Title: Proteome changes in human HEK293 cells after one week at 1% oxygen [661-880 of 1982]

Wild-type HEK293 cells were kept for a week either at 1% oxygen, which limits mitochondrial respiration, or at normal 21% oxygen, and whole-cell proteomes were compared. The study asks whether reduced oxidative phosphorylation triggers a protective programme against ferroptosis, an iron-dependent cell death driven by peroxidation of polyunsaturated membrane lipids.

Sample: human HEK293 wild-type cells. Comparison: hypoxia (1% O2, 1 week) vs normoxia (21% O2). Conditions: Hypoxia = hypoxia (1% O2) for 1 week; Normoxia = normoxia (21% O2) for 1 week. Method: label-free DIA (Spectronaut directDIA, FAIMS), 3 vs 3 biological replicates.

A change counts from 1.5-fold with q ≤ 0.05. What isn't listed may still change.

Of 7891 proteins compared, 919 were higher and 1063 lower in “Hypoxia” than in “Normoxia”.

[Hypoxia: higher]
- PRAG1 [2-fold, 3/3 agree]
- RAD9A [2-fold, 2/2 agree]
- SLC38A7 [2-fold, 3/3 agree]
- NSUN5 [2-fold, 3/3 agree]
- CCDC51 [2-fold, 3/3 agree]
- KRT18 [2-fold, 3/3 agree]
- KRT19 [2-fold, 3/3 agree]
- TP53 [2-fold, 3/3 agree]
- ALDOC [2-fold, 3/3 agree]
- PNPLA8 [2-fold, 3/3 agree]
- HEXIM1 [2-fold, 3/3 agree]
- LAMP2 [2-fold, 3/3 agree]
- HPSE [2-fold, 3/3 agree]
- FHIT [2-fold, 3/3 agree]
- GDE1 [2-fold, 3/3 agree]
- TMX2 [2-fold, 3/3 agree]
- GRWD1 [2-fold, 3/3 agree]
- RNF113A [2-fold, 3/3 agree]
- TMEM109 [2-fold, 3/3 agree]
- TMEM41A [2-fold, 3/3 agree]
- GTPBP3 [2-fold, 3/3 agree]
- ALG12 [2-fold, 3/3 agree]
- TOMM40L [2-fold, 3/3 agree]
- CCDC90B [2-fold, 3/3 agree]
- CENPV [2-fold, 3/3 agree]
- PPM1D [2-fold, 3/3 agree]
- PAIP2 [2-fold, 2/2 agree]
- PARS2 [2-fold, 3/3 agree]
- RAVER1 [2-fold, 3/3 agree]
- PDPR [2-fold, 3/3 agree]
- ASF1B [2-fold, 3/3 agree]
- PTRH2 [2-fold, 3/3 agree]
- RDH14 [2-fold, 3/3 agree]
- ORAI1 [2-fold, 3/3 agree]
- FAM133B/FAM133A [2-fold, 3/3 agree]
- CORO1A [2-fold, 3/3 agree]
- RMC1 [2-fold, 3/3 agree]
- METTL17 [2-fold, 3/3 agree]
- SDHB [2-fold, 3/3 agree]
- HS6ST2 [2-fold, 3/3 agree]
- COA7 [2-fold, 3/3 agree]
- SEPHS2 [2-fold, 3/3 agree]
- ZNF316 [1.9-fold, 3/3 agree]
- HDGF [1.9-fold, 3/3 agree]
- ANLN [1.9-fold, 3/3 agree]
- GPATCH4 [1.9-fold, 3/3 agree]
- CKMT1A [1.9-fold, 3/3 agree]
- PTER [1.9-fold, 3/3 agree]
- AGPAT2 [1.9-fold, 3/3 agree]
- RTN3 [1.9-fold, 3/3 agree]
- PRMT6 [1.9-fold, 3/3 agree]
- LAMP1 [1.9-fold, 3/3 agree]
- POMT2 [1.9-fold, 3/3 agree]
- BAIAP2 [1.9-fold, 3/3 agree]
- SNX11 [1.9-fold, 3/3 agree]
- NPC1 [1.9-fold, 3/3 agree]
- TOP2A [1.9-fold, 3/3 agree]
- TSPYL2 [1.9-fold, 3/3 agree]
- ZNF724 [1.9-fold, 2/2 agree]
- SLC25A46 [1.9-fold, 3/3 agree]
- ARMCX1 [1.9-fold, 3/3 agree]
- KDSR [1.9-fold, 3/3 agree]
- HDHD3 [1.9-fold, 3/3 agree]
- L2HGDH [1.9-fold, 3/3 agree]
- ACADVL [1.9-fold, 3/3 agree]
- FEN1 [1.9-fold, 3/3 agree]
- CTU1 [1.9-fold, 3/3 agree]
- IDUA [1.9-fold, 3/3 agree]
- GRPEL2 [1.9-fold, 3/3 agree]
- USP11 [1.9-fold, 3/3 agree]
- AGPAT4 [1.9-fold, 3/3 agree]
- MARS2 [1.9-fold, 3/3 agree]
- UQCC1 [1.9-fold, 3/3 agree]
- DPP7 [1.9-fold, 3/3 agree]
- STOM [1.9-fold, 3/3 agree]
- TRAM2 [1.9-fold, 3/3 agree]
- TMEM63A [1.9-fold, 3/3 agree]
- TVP23B [1.9-fold, 3/3 agree]
- NUDT19 [1.9-fold, 3/3 agree]
- NFIC [1.9-fold, 3/3 agree]
- REXO2 [1.9-fold, 3/3 agree]
- PUS1 [1.9-fold, 3/3 agree]
- KHDC4 [1.9-fold, 3/3 agree]
- CHLSN [1.9-fold, 3/3 agree]
- SPECC1L [1.9-fold, 3/3 agree]
- COQ8A [1.9-fold, 3/3 agree]
- CALD1 [1.9-fold, 3/3 agree]
- TCOF1 [1.9-fold, 3/3 agree]
- HDHD5 [1.9-fold, 3/3 agree]
- SARS1 [1.9-fold, 3/3 agree]
- SLC35F6 [1.9-fold, 3/3 agree]
- AGPAT5 [1.9-fold, 3/3 agree]
- PHLDB2 [1.9-fold, 3/3 agree]
- KDM6B [1.9-fold, 3/3 agree]
- OCIAD2 [1.9-fold, 3/3 agree]
- GTSE1 [1.9-fold, 3/3 agree]
- RMDN3 [1.9-fold, 3/3 agree]
- CYP2S1 [1.9-fold, 3/3 agree]
- TRIM56 [1.9-fold, 3/3 agree]
- CHMP1B [1.9-fold, 3/3 agree]
- CREM [1.9-fold, 3/3 agree]
- BNIP3L [1.9-fold, 3/3 agree]
- PURA [1.9-fold, 3/3 agree]
- TRMT61A [1.9-fold, 3/3 agree]
- FAM83D [1.9-fold, 3/3 agree]
- FAM169A [1.9-fold, 3/3 agree]
- APOOL [1.9-fold, 3/3 agree]
- STOML2 [1.9-fold, 3/3 agree]
- RAB7A [1.9-fold, 3/3 agree]
- DBR1 [1.9-fold, 3/3 agree]

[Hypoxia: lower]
- PTPN14 [2.1-fold, 3/3 agree]
- CENPM [2.1-fold, 3/3 agree]
- MCTP2 [2.1-fold, 3/3 agree]
- ZYG11B [2.1-fold, 3/3 agree]
- ANKRD46 [2.1-fold, 3/3 agree]
- SPTB [2.1-fold, 3/3 agree]
- PACS2 [2.1-fold, 3/3 agree]
- INTS6L [2.1-fold, 3/3 agree]
- F8A1 [2.1-fold, 3/3 agree]
- ZFAND5 [2.1-fold, 3/3 agree]
- NRDC [2.1-fold, 3/3 agree]
- SATB1 [2.1-fold, 3/3 agree]
- KAT2B [2.1-fold, 2/2 agree]
- FRMD8 [2.1-fold, 3/3 agree]
- UST [2.1-fold, 3/3 agree]
- BBS2 [2.1-fold, 3/3 agree]
- LZTR1 [2.1-fold, 3/3 agree]
- UBR2 [2.1-fold, 3/3 agree]
- SMG6 [2.1-fold, 3/3 agree]
- SCAPER [2.1-fold, 3/3 agree]
- TWSG1 [2.1-fold, 3/3 agree]
- HDLBP [2.1-fold, 3/3 agree]
- DCDC2 [2-fold, 3/3 agree]
- MPND [2-fold, 3/3 agree]
- ESCO2 [2-fold, 3/3 agree]
- TRIM24 [2-fold, 3/3 agree]
- RNFT1 [2-fold, 2/2 agree]
- COL6A2 [2-fold, 2/2 agree]
- PHLPP1 [2-fold, 3/3 agree]
- HEMK2 [2-fold, 3/3 agree]
- FNDC3B [2-fold, 3/3 agree]
- MANEA [2-fold, 3/3 agree]
- ATRN [2-fold, 3/3 agree]
- SATB2 [2-fold, 3/3 agree]
- ANTXR2 [2-fold, 3/3 agree]
- CYB5D2 [2-fold, 3/3 agree]
- RGP1 [2-fold, 3/3 agree]
- DAB2 [2-fold, 3/3 agree]
- HIVEP1 [2-fold, 3/3 agree]
- RNF139 [2-fold, 2/2 agree]
- DOCK4 [2-fold, 3/3 agree]
- BTF3 [2-fold, 3/3 agree]
- TADA2A [2-fold, 2/2 agree]
- ATXN10 [2-fold, 3/3 agree]
- PMS1 [2-fold, 3/3 agree]
- ADGRG6 [2-fold, 3/3 agree]
- FLRT3 [2-fold, 2/2 agree]
- SCML2 [2-fold, 3/3 agree]
- EPHB4 [2-fold, 3/3 agree]
- COL4A1 [2-fold, 3/3 agree]
- ZNF608 [2-fold, 3/3 agree]
- MRTFA [2-fold, 3/3 agree]
- TIPIN [2-fold, 3/3 agree]
- FAM3A [2-fold, 3/3 agree]
- ZZZ3 [2-fold, 3/3 agree]
- TNRC18 [2-fold, 3/3 agree]
- USP6NL [2-fold, 3/3 agree]
- PODXL2 [2-fold, 3/3 agree]
- GLT8D1 [2-fold, 3/3 agree]
- TMEM248 [2-fold, 3/3 agree]
- LRFN3 [2-fold, 3/3 agree]
- LRP10 [2-fold, 3/3 agree]
- MARK1 [2-fold, 3/3 agree]
- PCLAF [2-fold, 3/3 agree]
- GLCCI1 [2-fold, 3/3 agree]
- AMZ2 [2-fold, 3/3 agree]
- RAB3D [2-fold, 3/3 agree]
- CD320 [2-fold, 3/3 agree]
- PIK3CB [2-fold, 3/3 agree]
- ATAD2B [2-fold, 3/3 agree]
- FUT11 [2-fold, 3/3 agree]
- ATP5PF [2-fold, 3/3 agree]
- CTSV [2-fold, 3/3 agree]
- UBXN6 [2-fold, 3/3 agree]
- CAPN7 [2-fold, 3/3 agree]
- CIBAR1 [2-fold, 3/3 agree]
- ZNF318 [2-fold, 3/3 agree]
- DOCK1 [2-fold, 3/3 agree]
- CIP2A [2-fold, 3/3 agree]
- NUCB1 [2-fold, 3/3 agree]
- PIAS1 [2-fold, 3/3 agree]
- JARID2 [2-fold, 2/2 agree]
- SPRYD7 [2-fold, 3/3 agree]
- CCDC85C [1.9-fold, 3/3 agree]
- SLAIN1 [1.9-fold, 3/3 agree]
- CCDC138 [1.9-fold, 3/3 agree]
- CEP112 [1.9-fold, 3/3 agree]
- ZER1 [1.9-fold, 3/3 agree]
- RPUSD4 [1.9-fold, 3/3 agree]
- RTN4R [1.9-fold, 3/3 agree]
- PPP2R1B [1.9-fold, 3/3 agree]
- WDR6 [1.9-fold, 3/3 agree]
- SERINC3 [1.9-fold, 3/3 agree]
- NSD2 [1.9-fold, 3/3 agree]
- HECW2 [1.9-fold, 3/3 agree]
- SORT1 [1.9-fold, 3/3 agree]
- LTV1 [1.9-fold, 3/3 agree]
- ERBB2 [1.9-fold, 3/3 agree]
- RHOBTB3 [1.9-fold, 3/3 agree]
- PDXDC1 [1.9-fold, 3/3 agree]
- GTPBP8 [1.9-fold, 3/3 agree]
- RNF6 [1.9-fold, 2/2 agree]
- SUFU [1.9-fold, 3/3 agree]
- AP5B1 [1.9-fold, 3/3 agree]
- SLC38A2 [1.9-fold, 3/3 agree]
- MAD2L1BP [1.9-fold, 2/2 agree]
- SLC20A1 [1.9-fold, 3/3 agree]
- MMP15 [1.9-fold, 3/3 agree]
- SGK3 [1.9-fold, 2/2 agree]
- SETX [1.9-fold, 3/3 agree]